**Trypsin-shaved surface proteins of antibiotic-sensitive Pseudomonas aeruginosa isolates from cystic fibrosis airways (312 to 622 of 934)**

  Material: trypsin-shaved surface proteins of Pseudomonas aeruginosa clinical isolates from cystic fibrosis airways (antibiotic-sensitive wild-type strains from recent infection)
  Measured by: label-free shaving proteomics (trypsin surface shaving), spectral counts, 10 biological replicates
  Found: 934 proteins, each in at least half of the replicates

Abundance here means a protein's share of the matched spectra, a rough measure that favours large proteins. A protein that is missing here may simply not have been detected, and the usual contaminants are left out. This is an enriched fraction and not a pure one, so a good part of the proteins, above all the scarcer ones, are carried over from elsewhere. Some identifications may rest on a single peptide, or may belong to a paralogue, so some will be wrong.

| rank | gene | name | amount (%) | seen in |
| --- | --- | --- | --- | --- |
| 312 | rplV | Large ribosomal subunit protein uL22 | 0.11 | 10/10 |
| 313 | astD | N-succinylglutamate 5-semialdehyde dehydrogenase | 0.11 | 9/10 |
| 314 | fbp | Fructose-1,6-bisphosphatase class 1 | 0.11 | 9/10 |
| 315 | iscU | Iron-sulfur cluster assembly scaffold protein IscU | 0.11 | 10/10 |
| 316 | hisS | Histidine--tRNA ligase | 0.11 | 10/10 |
| 317 | phzE1 | Phenazine biosynthesis protein PhzE | 0.11 | 7/10 |
| 318 | pta | Phosphate acetyltransferase | 0.11 | 10/10 |
| 319 | PA4163 | Amidase domain-containing protein | 0.11 | 9/10 |
| 320 | nuh | Nonspecific ribonucleoside hydrolase | 0.1 | 10/10 |
| 321 | pqsD | Anthraniloyl-CoA anthraniloyltransferase | 0.1 | 9/10 |
| 322 | fabA | 3-hydroxydecanoyl-[acyl-carrier-protein] dehydratase | 0.1 | 9/10 |
| 323 | accA | Acetyl-coenzyme A carboxylase carboxyl transferase subunit alpha | 0.1 | 10/10 |
| 324 | PA0468 | Virginiamycin B lyase | 0.1 | 10/10 |
| 325 | PA2352 | Probable glycerophosphoryl diester phosphodiesterase | 0.1 | 10/10 |
| 326 | liuA | Putative isovaleryl-CoA dehydrogenase | 0.1 | 9/10 |
| 327 | ppgL | Periplasmic gluconolactonase, PpgL | 0.1 | 10/10 |
| 328 | alkT | Rubredoxin-NAD(+) reductase | 0.1 | 10/10 |
| 329 | speE1 | Polyamine aminopropyltransferase 1 | 0.1 | 10/10 |
| 330 | clpA | ATP-binding protease component ClpA | 0.1 | 10/10 |
| 331 | PA3712 | Tellurite resistance TerB family protein | 0.1 | 9/10 |
| 332 | PA5285 | Transcriptional regulator SutA RNAP-binding domain-containing protein | 0.1 | 10/10 |
| 333 | PA5139 | PBPb domain-containing protein | 0.1 | 10/10 |
| 334 | argJ | Arginine biosynthesis bifunctional protein ArgJ | 0.1 | 9/10 |
| 335 | rplJ | Large ribosomal subunit protein uL10 | 0.1 | 10/10 |
| 336 | prfC | Peptide chain release factor 3 | 0.099 | 7/10 |
| 337 | ansB | Glutaminase-asparaginase | 0.099 | 7/10 |
| 338 | ispH | 4-hydroxy-3-methylbut-2-enyl diphosphate reductase | 0.098 | 10/10 |
| 339 | PA5148 | Probable Fe(2+)-trafficking protein | 0.098 | 10/10 |
| 340 | fabY | Beta-ketoacyl-[acyl-carrier-protein] synthase FabY | 0.098 | 9/10 |
| 341 | amgR | DNA-binding dual transcriptional regulator OmpR | 0.096 | 9/10 |
| 342 | ychF | Ribosome-binding ATPase YchF | 0.096 | 9/10 |
| 343 | dapA | 4-hydroxy-tetrahydrodipicolinate synthase | 0.096 | 9/10 |
| 344 | rpmF | Large ribosomal subunit protein bL32 | 0.096 | 10/10 |
| 345 | PA5134 | Probable carboxyl-terminal protease | 0.095 | 10/10 |
| 346 | pgk | Phosphoglycerate kinase | 0.095 | 8/10 |
| 347 | glmU | Bifunctional protein GlmU | 0.095 | 10/10 |
| 348 | pyrE | Orotate phosphoribosyltransferase | 0.094 | 9/10 |
| 349 | PA1833 | Probable oxidoreductase | 0.094 | 9/10 |
| 350 | dsbA | Thiol:disulfide interchange protein DsbA | 0.094 | 10/10 |
| 351 | rplQ | Large ribosomal subunit protein bL17 | 0.094 | 9/10 |
| 352 | PA4632 | Peptidase_M48 domain-containing protein | 0.093 | 10/10 |
| 353 | PA2667 | MvaT DNA-binding domain-containing protein | 0.093 | 9/10 |
| 354 | rplL | Large ribosomal subunit protein bL12 | 0.093 | 9/10 |
| 355 | recA | Protein RecA | 0.093 | 10/10 |
| 356 | PA5201 | S1 motif domain-containing protein | 0.093 | 8/10 |
| 357 | fadB | Fatty acid oxidation complex subunit alpha | 0.093 | 9/10 |
| 358 | aspC | Aspartate aminotransferase | 0.093 | 10/10 |
| 359 | ppiC2 | Peptidylprolyl isomerase | 0.092 | 10/10 |
| 360 | aroB | 3-dehydroquinate synthase | 0.092 | 10/10 |
| 361 | dadX | Alanine racemase, catabolic | 0.092 | 9/10 |
| 362 | PA1053 | Rick_17kDa_Anti domain-containing protein | 0.092 | 10/10 |
| 363 | PA3836 | ABC transporter substrate-binding protein | 0.092 | 7/10 |
| 364 | atpA | ATP synthase subunit alpha | 0.092 | 10/10 |
| 365 | mnmA | tRNA-specific 2-thiouridylase MnmA | 0.091 | 9/10 |
| 366 | PA3533 | Glutaredoxin | 0.091 | 10/10 |
| 367 | leuA | 2-isopropylmalate synthase | 0.091 | 10/10 |
| 368 | metZ | O-succinylhomoserine sulfhydrylase | 0.091 | 10/10 |
| 369 | ltaE | Low specificity L-threonine aldolase | 0.091 | 10/10 |
| 370 | cobW | Zinc chaperone CobW | 0.091 | 9/10 |
| 371 | PA3614 | MBL fold metallo-hydrolase | 0.09 | 8/10 |
| 372 | flgM | Anti-sigma-28 factor | 0.09 | 10/10 |
| 373 | tpiA | Triosephosphate isomerase | 0.09 | 9/10 |
| 374 | selD | Selenide, water dikinase | 0.09 | 10/10 |
| 375 | pilG | Protein PilG | 0.09 | 10/10 |
| 376 | zwf | Glucose-6-phosphate 1-dehydrogenase | 0.089 | 8/10 |
| 377 | purM | Phosphoribosylformylglycinamidine cyclo-ligase | 0.089 | 9/10 |
| 378 | PA0943 | Dehydrogenase | 0.088 | 10/10 |
| 379 | rdgC | Recombination-associated protein RdgC | 0.088 | 9/10 |
| 380 | rplP | Large ribosomal subunit protein uL16 | 0.088 | 9/10 |
| 381 | hitA | Ferric iron-binding periplasmic protein HitA | 0.087 | 10/10 |
| 382 | clpP2 | ATP-dependent Clp protease proteolytic subunit 2 | 0.087 | 10/10 |
| 383 | ffh | Signal recognition particle protein | 0.087 | 10/10 |
| 384 | rpsL | Small ribosomal subunit protein uS12 | 0.087 | 10/10 |
| 385 | pepP | Aminopeptidase P | 0.087 | 10/10 |
| 386 | PA3785 | Copper chaperone PCu(A)C | 0.087 | 9/10 |
| 387 | PA0102 | Carbonic anhydrase | 0.086 | 9/10 |
| 388 | PA3208 | Putative NAD(P)H nitroreductase | 0.086 | 10/10 |
| 389 | dctP | C4-dicarboxylate-binding periplasmic protein DctP | 0.086 | 8/10 |
| 390 | vfr | cAMP-activated global transcriptional regulator Vfr | 0.086 | 9/10 |
| 391 | PA5472 | Amino acid abc transporter substrate-binding paat family protein | 0.086 | 10/10 |
| 392 | PA0840 | Probable oxidoreductase | 0.085 | 9/10 |
| 393 | PA3787 | M23 family metallopeptidase | 0.085 | 9/10 |
| 394 | gltX | Glutamate--tRNA ligase | 0.085 | 8/10 |
| 395 | carA | Carbamoyl phosphate synthase small chain | 0.085 | 10/10 |
| 396 | lepA | Elongation factor 4 | 0.084 | 10/10 |
| 397 | PA3611 | Secreted protein | 0.084 | 10/10 |
| 398 | PA1657 | Type VI secretion system contractile sheath small subunit | 0.084 | 8/10 |
| 399 | rplW | Large ribosomal subunit protein uL23 | 0.084 | 8/10 |
| 400 | phzF1 | Trans-2,3-dihydro-3-hydroxyanthranilate isomerase | 0.084 | 7/10 |
| 401 | zipA | Cell division protein ZipA | 0.083 | 9/10 |
| 402 | oprG | Outer membrane protein OprG | 0.083 | 10/10 |
| 403 | PA1005 | Putative beta-barrel assembly-enhancing protease | 0.083 | 8/10 |
| 404 | nusG | Transcription termination/antitermination protein NusG | 0.082 | 10/10 |
| 405 | rpsQ | Small ribosomal subunit protein uS17 | 0.082 | 9/10 |
| 406 | gpsA | Glycerol-3-phosphate dehydrogenase [NAD(P)+] | 0.082 | 9/10 |
| 407 | cti | Cis/trans isomerase | 0.082 | 10/10 |
| 408 | PA0335 | Histidinol-phosphatase | 0.082 | 9/10 |
| 409 | fklB | Peptidyl-prolyl cis-trans isomerase | 0.082 | 10/10 |
| 410 | PA5305 | DUF1318 domain-containing protein | 0.081 | 8/10 |
| 411 | PA4068 | Probable epimerase | 0.081 | 7/10 |
| 412 | adhC | S-(hydroxymethyl)glutathione dehydrogenase | 0.081 | 9/10 |
| 413 | gshB | Glutathione synthetase | 0.081 | 10/10 |
| 414 | rpiA | Ribose-5-phosphate isomerase A | 0.081 | 10/10 |
| 415 | PA5436 | Biotin carboxylase | 0.08 | 9/10 |
| 416 | cmk | Cytidylate kinase | 0.08 | 9/10 |
| 417 | coaD | Phosphopantetheine adenylyltransferase | 0.08 | 9/10 |
| 418 | PA1159 | Probable cold-shock protein | 0.08 | 10/10 |
| 419 | purU1 | Formyltetrahydrofolate deformylase | 0.08 | 9/10 |
| 420 | ligA | DNA ligase | 0.08 | 9/10 |
| 421 | PA4384 | Chromosome partitioning protein ParB | 0.079 | 9/10 |
| 422 | rpmE | Large ribosomal subunit protein bL31 | 0.079 | 10/10 |
| 423 | rplT | Large ribosomal subunit protein bL20 | 0.079 | 10/10 |
| 424 | PA5422 | Putative glucose-6-phosphate 1-epimerase | 0.079 | 10/10 |
| 425 | PA5252 | Probable ATP-binding component of ABC transporter | 0.079 | 8/10 |
| 426 | PA3931 | Methionine ABC transporter substrate-binding protein | 0.079 | 7/10 |
| 427 | PA4500 | Dipeptide-binding protein | 0.078 | 7/10 |
| 428 | phhB | Pterin-4-alpha-carbinolamine dehydratase | 0.078 | 10/10 |
| 429 | PA5507 | Isochorismatase domain-containing protein | 0.078 | 10/10 |
| 430 | cbrB | Two-component response regulator CbrB | 0.078 | 10/10 |
| 431 | nadE | NH(3)-dependent NAD(+) synthetase | 0.078 | 10/10 |
| 432 | rpsO | Small ribosomal subunit protein uS15 | 0.078 | 10/10 |
| 433 | nirQ | Denitrification regulatory protein NirQ | 0.077 | 8/10 |
| 434 | phzM | Phenazine-1-carboxylate N-methyltransferase | 0.077 | 7/10 |
| 435 | PA0314 | L-cysteine transporter of ABC system FliY | 0.077 | 10/10 |
| 436 | rmlA | Glucose-1-phosphate thymidylyltransferase | 0.077 | 10/10 |
| 437 | parC | DNA topoisomerase 4 subunit A | 0.077 | 9/10 |
| 438 | PA4035 | FecR domain-containing protein | 0.077 | 10/10 |
| 439 | phoP | Two-component response regulator PhoP | 0.077 | 9/10 |
| 440 | trpE | Anthranilate synthase component 1 | 0.077 | 9/10 |
| 441 | PA1750 | Phospho-2-dehydro-3-deoxyheptonate aldolase | 0.076 | 10/10 |
| 442 | murC | UDP-N-acetylmuramate--L-alanine ligase | 0.076 | 10/10 |
| 443 | thiG | Thiazole synthase | 0.076 | 8/10 |
| 444 | aruC | Succinylornithine transaminase/acetylornithine aminotransferase | 0.076 | 9/10 |
| 445 | PA1166 | DLH domain-containing protein | 0.075 | 8/10 |
| 446 | pslB | Mannose-1-phosphate guanylyltransferase | 0.075 | 10/10 |
| 447 | clpP1 | ATP-dependent Clp protease proteolytic subunit 1 | 0.075 | 10/10 |
| 448 | pmpR | Transcriptional regulatory protein PmpR | 0.074 | 10/10 |
| 449 | fabD | Malonyl CoA-acyl carrier protein transacylase | 0.074 | 9/10 |
| 450 | murD | UDP-N-acetylmuramoylalanine--D-glutamate ligase | 0.074 | 7/10 |
| 451 | aruG | Arginine N-succinyltransferase subunit beta | 0.074 | 8/10 |
| 452 | PA3659 | Probable aminotransferase | 0.073 | 10/10 |
| 453 | ribB | 3,4-dihydroxy-2-butanone 4-phosphate synthase | 0.073 | 8/10 |
| 454 | fleQ | Transcriptional regulator FleQ | 0.073 | 10/10 |
| 455 | PA3349 | Probable chemotaxis protein | 0.073 | 9/10 |
| 456 | panC | Pantothenate synthetase | 0.073 | 10/10 |
| 457 | PA3440 | DUF1244 domain-containing protein | 0.073 | 10/10 |
| 458 | pyrH | Uridylate kinase | 0.072 | 9/10 |
| 459 | PA3329 | Condensation domain-containing protein | 0.072 | 8/10 |
| 460 | slyD | Peptidyl-prolyl cis-trans isomerase | 0.072 | 10/10 |
| 461 | PA0456 | Probable cold-shock protein | 0.072 | 9/10 |
| 462 | aspP | ADP-ribose diphosphatase | 0.072 | 8/10 |
| 463 | aspA | Aspartate ammonia-lyase | 0.072 | 8/10 |
| 464 | cycB | Cytochrome c5 | 0.072 | 10/10 |
| 465 | msrA | Peptide methionine sulfoxide reductase MsrA | 0.072 | 10/10 |
| 466 | PA3925 | Probable acyl-CoA thiolase | 0.071 | 8/10 |
| 467 | rapA | RNA polymerase-associated protein RapA | 0.071 | 8/10 |
| 468 | hprA | Glycerate dehydrogenase | 0.071 | 9/10 |
| 469 | leuD | 3-isopropylmalate dehydratase small subunit | 0.071 | 10/10 |
| 470 | fruK | Phosphofructokinase | 0.07 | 10/10 |
| 471 | crc | Exodeoxyribonuclease III | 0.07 | 8/10 |
| 472 | hcnC | Hydrogen cyanide synthase subunit HcnC | 0.07 | 7/10 |
| 473 | PA1043 | Collagen-like protein | 0.07 | 8/10 |
| 474 | gltA | Citrate synthase | 0.07 | 7/10 |
| 475 | flgI | Flagellar P-ring protein | 0.07 | 8/10 |
| 476 | pmbA | PmbA protein | 0.069 | 9/10 |
| 477 | tpx | Thiol peroxidase | 0.069 | 10/10 |
| 478 | trpS | Tryptophan--tRNA ligase | 0.069 | 10/10 |
| 479 | PA0542 | DUF1090 domain-containing protein | 0.068 | 9/10 |
| 480 | hisC1 | Histidinol-phosphate aminotransferase 1 | 0.068 | 9/10 |
| 481 | maeA | NAD-dependent malic enzyme | 0.068 | 9/10 |
| 482 | ppk | Polyphosphate kinase | 0.067 | 8/10 |
| 483 | hisF1 | Imidazole glycerol phosphate synthase subunit hisF1 | 0.067 | 9/10 |
| 484 | roxR | RoxR | 0.067 | 9/10 |
| 485 | spoOJ | Probable chromosome-partitioning protein ParB | 0.067 | 8/10 |
| 486 | glyA2 | Serine hydroxymethyltransferase 2 | 0.067 | 8/10 |
| 487 | spuD | Putrescine-binding periplasmic protein SpuD | 0.067 | 8/10 |
| 488 | fleN | Antiactivator FleN | 0.067 | 10/10 |
| 489 | PA0399 | Cystathionine beta-synthase | 0.067 | 10/10 |
| 490 | PA4736 | DUF2845 domain-containing protein | 0.066 | 9/10 |
| 491 | PA4872 | Oxaloacetate decarboxylase | 0.066 | 10/10 |
| 492 | PA3302 | MaoC-like domain-containing protein | 0.066 | 9/10 |
| 493 | rpsI | Small ribosomal subunit protein uS9 | 0.066 | 10/10 |
| 494 | PA5475 | Acetyltransferase PA5475 | 0.066 | 9/10 |
| 495 | zapE | Cell division protein ZapE | 0.066 | 7/10 |
| 496 | PA2828 | Probable aminotransferase | 0.065 | 10/10 |
| 497 | bcp | Thioredoxin peroxidase | 0.065 | 8/10 |
| 498 | dapD | 2,3,4,5-tetrahydropyridine-2,6-dicarboxylate N-succinyltransferase | 0.065 | 8/10 |
| 499 | dsbG | Thiol:disulfide interchange protein DsbG | 0.065 | 9/10 |
| 500 | cheB1 | Protein-glutamate methylesterase/protein-glutamine glutaminase 1 | 0.064 | 10/10 |
| 501 | PA2491 | Probable oxidoreductase | 0.064 | 8/10 |
| 502 | PA2805 | Chromosome partitioning protein ParA | 0.064 | 9/10 |
| 503 | PA2197 | PKS_ER domain-containing protein | 0.064 | 9/10 |
| 504 | ivy | Inhibitor of vertebrate lysozyme | 0.064 | 9/10 |
| 505 | PA4474 | Metalloprotease TldD | 0.063 | 9/10 |
| 506 | PA2448 | Amidohydro_3 domain-containing protein | 0.063 | 8/10 |
| 507 | xthA | Exodeoxyribonuclease III | 0.063 | 9/10 |
| 508 | PA0128 | Protein YjdM | 0.063 | 8/10 |
| 509 | hom | Homoserine dehydrogenase | 0.063 | 8/10 |
| 510 | pqsA | Anthranilate--CoA ligase | 0.063 | 8/10 |
| 511 | leuC | 3-isopropylmalate dehydratase large subunit | 0.062 | 8/10 |
| 512 | ilvI | Acetolactate synthase | 0.062 | 9/10 |
| 513 | trpD | Anthranilate phosphoribosyltransferase | 0.062 | 8/10 |
| 514 | PA0902 | Beta_elim_lyase domain-containing protein | 0.062 | 7/10 |
| 515 | PA5423 | DUF3299 domain-containing protein | 0.062 | 10/10 |
| 516 | phnA | Anthranilate synthase component 1, pyocyanine specific | 0.062 | 7/10 |
| 517 | hisA | 1-(5-phosphoribosyl)-5-[(5-phosphoribosylamino)methylideneamino] imidazole-4-carboxamide isomerase | 0.062 | 7/10 |
| 518 | PA0309 | DUF2059 domain-containing protein | 0.062 | 9/10 |
| 519 | PA1216 | Methyltransf_25 domain-containing protein | 0.061 | 8/10 |
| 520 | hisH1 | Imidazole glycerol phosphate synthase subunit HisH 1 | 0.061 | 7/10 |
| 521 | qor | Quinone oxidoreductase | 0.06 | 9/10 |
| 522 | sdhA | Succinate dehydrogenase flavoprotein subunit | 0.06 | 8/10 |
| 523 | dcd | dCTP deaminase | 0.06 | 9/10 |
| 524 | rsmH | Ribosomal RNA small subunit methyltransferase H | 0.06 | 10/10 |
| 525 | PA0758 | HDOD domain-containing protein | 0.06 | 10/10 |
| 526 | pqsL | Probable FAD-dependent monooxygenase | 0.06 | 8/10 |
| 527 | PA2707 | AAA domain-containing protein | 0.06 | 8/10 |
| 528 | pyrF | Orotidine 5'-phosphate decarboxylase | 0.06 | 10/10 |
| 529 | PA3327 | Probable non-ribosomal peptide synthetase | 0.059 | 6/10 |
| 530 | secB | Protein-export protein SecB | 0.059 | 10/10 |
| 531 | upp | Uracil phosphoribosyltransferase | 0.059 | 7/10 |
| 532 | PA0959 | HIT domain-containing protein | 0.058 | 9/10 |
| 533 | gcvP1 | Glycine dehydrogenase (decarboxylating) 1 | 0.058 | 8/10 |
| 534 | mucB | Sigma factor AlgU regulatory protein MucB | 0.058 | 9/10 |
| 535 | fadD1 | Long-chain-fatty-acid--CoA ligase | 0.058 | 10/10 |
| 536 | phzG1 | Probable pyridoxamine 5'-phosphate oxidase | 0.058 | 7/10 |
| 537 | PA0055 | DUF1993 domain-containing protein | 0.058 | 8/10 |
| 538 | PA1772 | Putative 4-hydroxy-4-methyl-2-oxoglutarate aldolase | 0.058 | 8/10 |
| 539 | hldE | Bifunctional protein HldE | 0.058 | 10/10 |
| 540 | gshA | Glutamate--cysteine ligase | 0.057 | 10/10 |
| 541 | hisC2 | Histidinol-phosphate aminotransferase 2 | 0.057 | 10/10 |
| 542 | sltB1 | Soluble lytic transglycosylase B | 0.057 | 8/10 |
| 543 | PA4616 | Probable c4-dicarboxylate-binding protein | 0.057 | 10/10 |
| 544 | pheC | Cyclohexadienyl dehydratase | 0.057 | 9/10 |
| 545 | pdxH | Pyridoxine/pyridoxamine 5'-phosphate oxidase | 0.057 | 9/10 |
| 546 | hslO | 33 kDa chaperonin | 0.057 | 8/10 |
| 547 | PA1076 | Acetyl-CoA carboxylase alpha subunit | 0.056 | 10/10 |
| 548 | rmlC | dTDP-4-dehydrorhamnose 3,5-epimerase | 0.056 | 8/10 |
| 549 | cpoB | Cell division coordinator CpoB | 0.056 | 8/10 |
| 550 | uvrA | UvrABC system protein A | 0.056 | 7/10 |
| 551 | PA3205 | LTXXQ domain protein | 0.055 | 9/10 |
| 552 | parE | DNA topoisomerase 4 subunit B | 0.055 | 7/10 |
| 553 | prpB | 2-methylisocitrate lyase | 0.055 | 9/10 |
| 554 | glyQ | Glycine--tRNA ligase alpha subunit | 0.055 | 10/10 |
| 555 | pcnB | Poly(A) polymerase I | 0.055 | 8/10 |
| 556 | gcdH | Glutaryl-CoA dehydrogenase | 0.055 | 9/10 |
| 557 | PA3723 | Probable FMN oxidoreductase | 0.055 | 9/10 |
| 558 | PA0179 | Probable two-component response regulator | 0.055 | 8/10 |
| 559 | metH | Methionine synthase | 0.055 | 9/10 |
| 560 | PA5176 | Nudix hydrolase domain-containing protein | 0.054 | 6/10 |
| 561 | der | GTPase Der | 0.054 | 8/10 |
| 562 | PA4686 | Chromosome partitioning protein ParA | 0.054 | 8/10 |
| 563 | rpmC | Large ribosomal subunit protein uL29 | 0.054 | 8/10 |
| 564 | davD | Glutarate-semialdehyde dehydrogenase | 0.053 | 8/10 |
| 565 | hisD | Histidinol dehydrogenase | 0.053 | 7/10 |
| 566 | xpt | Xanthine phosphoribosyltransferase | 0.053 | 8/10 |
| 567 | algB | Alginate biosynthesis transcriptional regulatory protein AlgB | 0.053 | 10/10 |
| 568 | PA5245 | Glyoxalase | 0.053 | 8/10 |
| 569 | sseA | Probable 3-mercaptopyruvate sulfurtransferase | 0.052 | 6/10 |
| 570 | PA4078 | Probable nonribosomal peptide synthetase | 0.052 | 7/10 |
| 571 | PA4017 | Oxidoreductase | 0.052 | 9/10 |
| 572 | gpmI | 2,3-bisphosphoglycerate-independent phosphoglycerate mutase | 0.052 | 8/10 |
| 573 | cheR1 | Chemotaxis protein methyltransferase 1 | 0.052 | 9/10 |
| 574 | PA2554 | Probable short-chain dehydrogenase | 0.052 | 9/10 |
| 575 | trhO | tRNA uridine(34) hydroxylase | 0.052 | 7/10 |
| 576 | fur | Ferric uptake regulation protein | 0.052 | 10/10 |
| 577 | phuT | Heme-transport protein, PhuT | 0.051 | 9/10 |
| 578 | hldD | ADP-L-glycero-D-manno-heptose-6-epimerase | 0.051 | 8/10 |
| 579 | ackA | Acetate kinase | 0.051 | 6/10 |
| 580 | PA3331 | Cytochrome P450 | 0.051 | 7/10 |
| 581 | prfA | Peptide chain release factor 1 | 0.051 | 8/10 |
| 582 | rpmG | Large ribosomal subunit protein bL33 | 0.05 | 7/10 |
| 583 | infA | Translation initiation factor IF-1 | 0.05 | 9/10 |
| 584 | hslU | ATP-dependent protease ATPase subunit HslU | 0.05 | 8/10 |
| 585 | rpsP | Small ribosomal subunit protein bS16 | 0.05 | 7/10 |
| 586 | thiC | Phosphomethylpyrimidine synthase | 0.05 | 8/10 |
| 587 | PA2134 | DUF4142 domain-containing protein | 0.049 | 6/10 |
| 588 | rnk | Nucleoside diphosphate kinase regulator | 0.049 | 8/10 |
| 589 | trpC | Indole-3-glycerol phosphate synthase | 0.049 | 7/10 |
| 590 | amiB | N-acetylmuramoyl-L-alanine amidase | 0.049 | 8/10 |
| 591 | era | GTPase Era | 0.049 | 7/10 |
| 592 | PA3435 | Uncharacterized protein PA3435 | 0.048 | 8/10 |
| 593 | mqo2 | Probable malate:quinone oxidoreductase 2 | 0.048 | 9/10 |
| 594 | rpsK | Small ribosomal subunit protein uS11 | 0.048 | 7/10 |
| 595 | cspA | Major cold shock protein CspA | 0.048 | 10/10 |
| 596 | thiD | Phosphomethylpyrimidine kinase | 0.048 | 10/10 |
| 597 | dxs | 1-deoxy-D-xylulose-5-phosphate synthase | 0.048 | 7/10 |
| 598 | PA0400 | Probable cystathionine gamma-lyase | 0.048 | 9/10 |
| 599 | PA2575 | Nitroreductase domain-containing protein | 0.048 | 8/10 |
| 600 | PA1464 | Probable purine-binding chemotaxis protein | 0.048 | 9/10 |
| 601 | PA3332 | Uncharacterized PhzA/B-like protein PA3332 | 0.048 | 8/10 |
| 602 | dnaX | DNA polymerase III subunit gamma/tau | 0.047 | 8/10 |
| 603 | proB | Glutamate 5-kinase | 0.047 | 9/10 |
| 604 | pys2 | Pyocin-S2 | 0.047 | 6/10 |
| 605 | miaB | tRNA-2-methylthio-N(6)-dimethylallyladenosine synthase | 0.047 | 7/10 |
| 606 | PA2464 | Secreted protein | 0.047 | 9/10 |
| 607 | PA5498 | High-affinity zinc uptake system protein ZnuA | 0.047 | 9/10 |
| 608 | PA4533 | FAD/FMN-containing dehydrogenase | 0.047 | 10/10 |
| 609 | hemC | Porphobilinogen deaminase | 0.047 | 8/10 |
| 610 | PA3919 | PINc domain-containing protein | 0.047 | 7/10 |
| 611 | fadA | 3-ketoacyl-CoA thiolase | 0.046 | 7/10 |
| 612 | trxB1 | Thioredoxin reductase | 0.046 | 8/10 |
| 613 | pilY1 | Type IV pilus biogenesis factor PilY1 | 0.046 | 6/10 |
| 614 | thrH | Phosphoserine phosphatase ThrH | 0.046 | 8/10 |
| 615 | PA3496 | Leucyl-tRNA synthetase | 0.046 | 8/10 |
| 616 | PA2552 | Probable acyl-CoA dehydrogenase | 0.046 | 6/10 |
| 617 | rhdA | Thiosulfate sulfurtransferase | 0.046 | 8/10 |
| 618 | PA4400 | Probable pyrophosphohydrolase | 0.046 | 9/10 |
| 619 | dnaB | Replicative DNA helicase | 0.046 | 5/10 |
| 620 | PA4180 | Probable acetolactate synthase large subunit | 0.046 | 10/10 |
| 621 | ggt | Glutathione hydrolase proenzyme | 0.046 | 7/10 |
| 622 | PA1624 | Uncharacterized protein PA1624 | 0.045 | 7/10 |